Dynein axonemal heavy chain 17 (Dnah17), Mus musculus [Q69Z23]

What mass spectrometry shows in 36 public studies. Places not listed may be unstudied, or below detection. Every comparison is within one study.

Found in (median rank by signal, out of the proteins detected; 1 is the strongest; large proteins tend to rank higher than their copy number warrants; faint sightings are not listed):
sperm	no. 68 of 4600 (2 studies, 33 to 100)
dentate gyrus granule cell layer	no. 340 of 3700 (1 study)
testis	no. 420 of 3600 (7 studies, 66 to 910)
round spermatids	no. 610 of 6100 (2 studies, 380 to 830)
hippocampal CA pyramidal cell layer	no. 520 of 3800 (1 study)
intestinal crypts	no. 620 of 4100 (1 study)
cortical GFP-negative cells	no. 680 of 3900 (2 studies, 140 to 1200)
feces	no. 380 of 990 (1 study)
RAW264.7 cells (Mus musculus with Streptococcus suis)	no. 700 of 2800 (1 study)
cardiomyocytes	no. 490 of 910 (1 study)
frontal cortex	no. 1500 of 4200 (1 study)
striatum	no. 2900 of 7800 (1 study)
stomach	no. 3200 of 8000 (2 studies, 2500 to 4000)
epididymal white adipose tissue	no. 2400 of 4400 (1 study)
intestinal organoids	no. 3000 of 5300 (2 studies, 2800 to 3200)
mast cells	no. 3500 of 6600 (1 study)
lung	no. 3600 of 6600 (2 studies, 1700 to 5400)
mini-oocytes	no. 4100 of 6000 (1 study)
embryo head	no. 5000 of 7400 (1 study)

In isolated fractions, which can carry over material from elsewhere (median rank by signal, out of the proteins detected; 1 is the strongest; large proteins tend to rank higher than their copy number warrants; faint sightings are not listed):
dermal microvascular endothelial cells, extracellular vesicles	no. 620 of 3300 (1 study)

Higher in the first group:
cultured Kras-driven mouse cancer cells (PMXS vector control line) | 24 h starvation vs untreated | 1.4× (n=3)
decellularized extracellular matrix of colon from mice | DSS colitis day 80 vs healthy | 2.2× (n=5)
cultured primary mouse mast cells | IL-4 vs untreated | 1.6× (n=4)
sorted male germ cells from mouse testis | zygotene vs leptotene spermatocytes | 9.4× (n=3)
sorted male germ cells from mouse testis | early diplotene vs late pachytene spermatocytes | 1.7× (n=3)

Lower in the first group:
sperm from the cauda epididymis of 8-week-old male mice | Tmem232 knockout vs wild type | 2.5× (n=3)
sorted male germ cells from mouse testis | early pachytene vs zygotene spermatocytes | 4× (n=3)
testis of 11-month-old male mice | human aromatase overexpression (AROM+) vs wild type | 4× (n=3)
testes of adult mice | Mov10l1 conditional knockout vs littermate control | 2.5× (n=5)
testis of six-week-old male C57 mice | NHWD870 (4 mg/kg, 3 weeks) vs untreated | 1.3× (n=3)

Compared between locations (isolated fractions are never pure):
Mus musculus | GFP-positive interneurons vs GFP-negative cells, both from sham mice | 2.1× higher (n=6)
Mus musculus | dorsal spinal cord vs dorsal root ganglia | quantified only in DRG (n=6)